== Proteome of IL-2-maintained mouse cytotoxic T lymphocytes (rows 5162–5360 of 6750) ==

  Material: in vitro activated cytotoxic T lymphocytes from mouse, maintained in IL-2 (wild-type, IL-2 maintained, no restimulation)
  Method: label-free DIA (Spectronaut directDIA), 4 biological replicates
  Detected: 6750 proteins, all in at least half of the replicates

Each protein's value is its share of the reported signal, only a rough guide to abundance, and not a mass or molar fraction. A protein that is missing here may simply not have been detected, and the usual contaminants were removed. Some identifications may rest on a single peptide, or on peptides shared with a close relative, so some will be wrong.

Sarcolemmal membrane-associated protein (Slmap): 2.6 ppm; Death-associated protein kinase 2 (Dapk2): 2.6 ppm; B box and SPRY domain-containing protein (Bspry): 2.6 ppm; Breast cancer metastasis-suppressor 1 homolog (Brms1): 2.6 ppm; Arginase-1 (Arg1): 2.6 ppm; Transcription factor Sp4 (Sp4): 2.6 ppm; Zinc finger and BTB domain-containing protein 32 (Zbtb32): 2.6 ppm; Nuclear receptor subfamily 2 group C member 2 (Nr2c2): 2.6 ppm; A-kinase anchor protein 8-like (Akap8l): 2.6 ppm; BCL2/adenovirus E1B 19 kDa protein-interacting protein 2 (Bnip2): 2.6 ppm; Inositol-tetrakisphosphate 1-kinase (Itpk1): 2.6 ppm; Protein CASC3 (Casc3): 2.6 ppm; Kinesin-like protein KIF3A (Kif3a): 2.6 ppm; Serine/threonine-protein kinase tousled-like 2 (Tlk2): 2.6 ppm.
Geminin (Gmnn): 2.6 ppm; Kinase (Itpkb): 2.6 ppm; VIP36-like protein (Lman2l): 2.6 ppm; Rho-related GTP-binding protein RhoH (Rhoh): 2.6 ppm; Protein UXT (Uxt): 2.6 ppm; C-C chemokine receptor type 4 (Ccr4): 2.6 ppm; Ubiquitin-conjugating enzyme E2 B (Ube2b): 2.5 ppm; V-type immunoglobulin domain-containing suppressor of T-cell activation (Vsir): 2.5 ppm; Histone-lysine N-methyltransferase EZH1 (Ezh1): 2.5 ppm; Actin-binding LIM protein 3 (Ablim3): 2.5 ppm; Ubiquinol-cytochrome c reductase complex assembly factor 1 (Uqcc1): 2.5 ppm; Ubiquitin-associated protein 1 (Ubap1): 2.5 ppm; Glycine cleavage system H protein, mitochondrial (Gcsh): 2.5 ppm; GRIP and coiled-coil domain-containing protein 1 (Gcc1): 2.5 ppm.
Myeloid leukemia factor 2 (Mlf2): 2.5 ppm; Bromodomain-containing protein 8 (Brd8): 2.5 ppm; ATPase PAAT (Paat): 2.5 ppm; Methyltransferase HEMK2 (Hemk2): 2.5 ppm; Palmitoyltransferase ZDHHC6 (Zdhhc6): 2.5 ppm; Coiled-coil domain-containing protein 97 (Ccdc97): 2.5 ppm; CCR4-NOT transcription complex subunit 4 (Cnot4): 2.5 ppm; PRELI domain-containing protein 2 (Prelid2): 2.5 ppm; Dual specificity protein phosphatase (Dusp5): 2.5 ppm; Lysine-rich nucleolar protein 1 (Knop1): 2.5 ppm; Myelin basic protein (Mbp): 2.5 ppm; Inhibitor of carbonic anhydrase (Inhca): 2.5 ppm; Cytoskeleton-associated protein 2-like (Ckap2l): 2.5 ppm; Muscleblind-like protein 3 (Mbnl3): 2.5 ppm.
Coiled-coil domain-containing protein 167 (Ccdc167): 2.5 ppm; Mitochondrial import inner membrane translocase subunit Tim21 (Timm21): 2.5 ppm; Ataxin-3 (Atxn3): 2.5 ppm; E3 ubiquitin-protein ligase UBR3 (Ubr3): 2.5 ppm; Adenosine 5'-monophosphoramidase HINT2 (Hint2): 2.5 ppm; Brefeldin A-inhibited guanine nucleotide-exchange protein 3 (Arfgef3): 2.5 ppm; Zinc finger SWIM domain-containing protein 8 (Zswim8): 2.5 ppm; ARL14 effector protein (Arl14ep): 2.5 ppm; Ankyrin repeat and MYND domain-containing protein 2 (Ankmy2): 2.5 ppm; Broad substrate specificity ATP-binding cassette transporter ABCG2 (Abcg2): 2.5 ppm; G patch domain-containing protein 1 (Gpatch1): 2.5 ppm; Serine/threonine-protein kinase Sgk3 (Sgk3): 2.5 ppm; Dual specificity mitogen-activated protein kinase kinase 6 (Map2k6): 2.5 ppm; Papillary Renal Cell carcinoma (Translocation-associated) (Prcc): 2.5 ppm.
Transmembrane protein 41B (Tmem41b): 2.5 ppm; Splicing factor YJU2 (Yju2): 2.4 ppm; Mitochondrial import inner membrane translocase subunit Tim8 B (Timm8b): 2.4 ppm; CWF19-like protein 2 (Cwf19l2): 2.4 ppm; Receptor-interacting serine/threonine-protein kinase 2 (Ripk2): 2.4 ppm; Mth938 domain-containing protein (Aamdc): 2.4 ppm; TBC1 domain family member 25 (Tbc1d25): 2.4 ppm; CCAAT/enhancer-binding protein beta (Cebpb): 2.4 ppm; Msx2-interacting protein (Spen): 2.4 ppm; Kelch repeat and BTB domain-containing protein 2 (Kbtbd2): 2.4 ppm; Myb-related protein A (Mybl1): 2.4 ppm; Protein Niban 2 (Niban2): 2.4 ppm; Transcription initiation factor IIA subunit 1 (Gtf2a1): 2.4 ppm; Glutamine synthetase (Glul): 2.4 ppm.
E3 ubiquitin-protein ligase RNF14 (Rnf14): 2.4 ppm; Ankyrin repeat and SOCS box protein 2 (Asb2): 2.4 ppm; WASH complex subunit 3 (Washc3): 2.4 ppm; Large ribosomal subunit protein mL54 (Mrpl54): 2.4 ppm; rRNA N(6)-adenosine-methyltransferase ZCCHC4 (Zcchc4): 2.4 ppm; Valine--tRNA ligase, mitochondrial (Vars2): 2.4 ppm; V-type proton ATPase subunit B, kidney isoform (Atp6v1b1): 2.4 ppm; ATP synthase mitochondrial F1 complex assembly factor 1 (Atpaf1): 2.4 ppm; Isobutyryl-CoA dehydrogenase, mitochondrial (Acad8): 2.4 ppm; Cytochrome c oxidase subunit 7A2, mitochondrial (Cox7a2): 2.4 ppm; Heme oxygenase 1 (Hmox1): 2.4 ppm; Biogenesis of lysosome-related organelles complex 1 subunit 1 (Bloc1s1): 2.4 ppm; Calcium and integrin-binding protein 1 (Cib1): 2.4 ppm; Ubiquitin carboxyl-terminal hydrolase 11 (Usp11): 2.4 ppm.
Mitochondrial import inner membrane translocase subunit Tim22 (Timm22): 2.4 ppm; Glycoprotein-N-acetylgalactosamine 3-beta-galactosyltransferase 1 (C1galt1): 2.4 ppm; Coiled-coil-helix-coiled-coil-helix domain containing 10 (Chchd10): 2.4 ppm; Axin interactor, dorsalization-associated protein (Aida): 2.4 ppm; Histone-lysine N-methyltransferase, H3 lysine-36 specific (Nsd1): 2.4 ppm; Beta-1,3-galactosyltransferase 6 (B3galt6): 2.3 ppm; PMS1 homolog 1, mismatch repair system component (Pms1): 2.3 ppm; sn-1-specific diacylglycerol lipase ABHD11 (Abhd11): 2.3 ppm; Carbohydrate deacetylase (Ydjc): 2.3 ppm; Stromal interaction molecule 2 (Stim2): 2.3 ppm; Activin receptor type-1-like (Acvrl1): 2.3 ppm; Protein arginine N-methyltransferase 9 (Prmt9): 2.3 ppm; Histone RNA hairpin-binding protein (Slbp): 2.3 ppm; Molybdenum cofactor sulfurase (Mocos): 2.3 ppm.
DNA polymerase kappa (Polk): 2.3 ppm; Trafficking protein particle complex subunit 10 (Trappc10): 2.3 ppm; UPF0461 protein C5orf24 homolog (Q80X32): 2.3 ppm; Torsin-1A-interacting protein 2, isoform IFRG15 (Tor1aip2): 2.3 ppm; Eukaryotic translation initiation factor 4E-binding protein 2 (Eif4ebp2): 2.3 ppm; Large ribosomal subunit protein bL34m (Mrpl34): 2.3 ppm; Cytochrome b (Mt-Cyb): 2.3 ppm; Erythroid membrane-associated protein (Ermap): 2.3 ppm; CAAX prenyl protease 2 (Rce1): 2.3 ppm; Protein Spindly (Spdl1): 2.3 ppm; Signaling lymphocytic activation molecule (Slamf1): 2.3 ppm; Chromodomain Y-like protein 2 (Cdyl2): 2.3 ppm; Proteasome maturation protein (Pomp): 2.3 ppm; Abscission/NoCut checkpoint regulator (Zfyve19): 2.3 ppm.
C-Maf-inducing protein (Cmip): 2.3 ppm; RNA/RNP complex-1-interacting phosphatase (Dusp11): 2.3 ppm; Multiple C2 and transmembrane domain-containing protein 2 (Mctp2): 2.3 ppm; Guanine nucleotide exchange factor DBS (Mcf2l): 2.3 ppm; Leukemia inhibitory factor (Lif): 2.3 ppm; ELKS/Rab6-interacting/CAST family member 1 (Erc1): 2.3 ppm; Protection of telomeres protein 1 (Pot1): 2.3 ppm; Sodium- and chloride-dependent taurine transporter (Slc6a6): 2.3 ppm; BLOC-2 complex member HPS5 (Hps5): 2.3 ppm; Proline/serine-rich coiled-coil protein 1 (Psrc1): 2.3 ppm; IQ calmodulin-binding motif-containing protein 1 (Iqcb1): 2.3 ppm; Uncharacterized protein C8orf76 homolog (Q9D2X8): 2.3 ppm; DENN domain-containing protein 1B (Dennd1b): 2.3 ppm; SOSS complex subunit B1 (Nabp2): 2.3 ppm.
BTB/POZ domain-containing adapter for CUL3-mediated RhoA degradation protein 3 (Kctd10): 2.3 ppm; Outer dense fiber protein 2 (Odf2): 2.3 ppm; PITH domain-containing protein 1 (Pithd1): 2.3 ppm; Proton-activated chloride channel (Pacc1): 2.3 ppm; Protein kintoun (Dnaaf2): 2.3 ppm; Profilin-2 (Pfn2): 2.3 ppm; SH2B adapter protein 1 (Sh2b1): 2.3 ppm; Lipid scramblase CLPTM1L (Clptm1l): 2.2 ppm; Origin recognition complex subunit 6 (Orc6): 2.2 ppm; Ras-related protein Ral-B (Ralb): 2.2 ppm; Zinc transporter ZIP6 (Slc39a6): 2.2 ppm; Small ribosomal subunit protein mS37 (Chchd1): 2.2 ppm; Cell cycle checkpoint control protein RAD9A (Rad9a): 2.2 ppm; Natural killer cell receptor 2B4 (Cd244): 2.2 ppm.
F-box only protein 5 (Fbxo5): 2.2 ppm; Transmembrane reductase CYB561D2 (Cyb561d2): 2.2 ppm; Golgi integral membrane protein 4 (Golim4): 2.2 ppm; Mitochondrial import inner membrane translocase subunit TIM14 (Dnajc19): 2.2 ppm; SLAM family member 5 (Cd84): 2.2 ppm; Centromere protein H (Cenph): 2.2 ppm; PDZ and LIM domain protein 7 (Pdlim7): 2.2 ppm; Lymphotoxin-alpha (Lta): 2.2 ppm; POC1 centriolar protein homolog A (Poc1a): 2.2 ppm; Nuclease EXOG, mitochondrial (Exog): 2.2 ppm; 2-hydroxyacyl-CoA lyase 1 (Hacl1): 2.2 ppm; Histone-lysine N-methyltransferase 2A (Kmt2a): 2.2 ppm; E3 ubiquitin-protein ligase RNF115 (Rnf115): 2.2 ppm; Lysine-specific histone demethylase 1B (Kdm1b): 2.2 ppm.
Leucine zipper transcription factor-like protein 1 (Lztfl1): 2.2 ppm; G2/mitotic-specific cyclin-B2 (Ccnb2): 2.2 ppm; Nuclear transcription factor, X-box binding-like 1 (Nfxl1): 2.2 ppm; SIN3-HDAC complex-associated factor (Sinhcaf): 2.2 ppm; Rho guanine nucleotide exchange factor 18 (Arhgef18): 2.2 ppm; Tetratricopeptide repeat protein 33 (Ttc33): 2.2 ppm; Protein PAXX (Paxx): 2.1 ppm; Hepatitis A virus cellular receptor 2 homolog (Havcr2): 2.1 ppm; Transcription factor MafG (Mafg): 2.1 ppm; Nucleoporin NUP42 (Nup42): 2.1 ppm; Claudin domain-containing protein 1 (Cldnd1): 2.1 ppm; Protein O-mannosyl-transferase TMEM260 (Tmem260): 2.1 ppm; Gem-associated protein 7 (Gemin7): 2.1 ppm; ATP-binding cassette sub-family C member 4 (Abcc4): 2.1 ppm.
N-lysine methyltransferase SMYD2 (Smyd2): 2.1 ppm; Probable JmjC domain-containing histone demethylation protein 2C (Jmjd1c): 2.1 ppm; Zinc transporter ZIP10 (Slc39a10): 2.1 ppm; 4-hydroxyphenylpyruvate dioxygenase-like protein (Hpdl): 2.1 ppm; Retinoic acid-induced protein 1 (Rai1): 2.1 ppm; Extracellular calcium-sensing receptor (Casr): 2.1 ppm; Heparan-alpha-glucosaminide N-acetyltransferase (Hgsnat): 2.1 ppm; TRIO and F-actin-binding protein (Triobp): 2.1 ppm; Mitochondrial fission regulator 1-like (Mtfr1l): 2.1 ppm; Trafficking protein particle complex subunit 2 (Trappc2): 2.1 ppm; Inhibitor of growth protein 5 (Ing5): 2.1 ppm; N-lysine methyltransferase SETD6 (Setd6): 2.1 ppm; Heat shock 70 kDa protein 13 (Hspa13): 2.1 ppm; Ubiquitin-associated and SH3 domain-containing protein B (Ubash3b): 2.1 ppm.
Pantothenate kinase 3 (Pank3): 2.1 ppm; Diacylglycerol kinase epsilon (Dgke): 2.1 ppm; WD repeat domain-containing protein 83 (Wdr83): 2.1 ppm; ETS translocation variant 3 (Etv3): 2.1 ppm; Ribosomal RNA processing protein 36 homolog (Rrp36): 2.1 ppm; Nitric oxide-associated protein 1 (Noa1): 2.1 ppm; Zinc finger X-chromosomal protein (Zfx): 2.1 ppm; DNA fragmentation factor subunit beta (Dffb): 2.1 ppm; Oxysterol-binding protein (Osbpl7): 2.1 ppm; Protein SCO1 homolog, mitochondrial (Sco1): 2.1 ppm; Poly(A) RNA polymerase GLD2 (Tent2): 2 ppm; Zinc finger CCHC domain-containing protein 17 (Zcchc17): 2 ppm; Zinc finger MYND domain-containing protein 11 (Zmynd11): 2 ppm; CLK4-associating serine/arginine rich protein (Clasrp): 2 ppm.
Glutamate rich 1 (Erich1): 2 ppm; Protein XRP2 (Rp2): 2 ppm; Heparanase (Hpse): 2 ppm.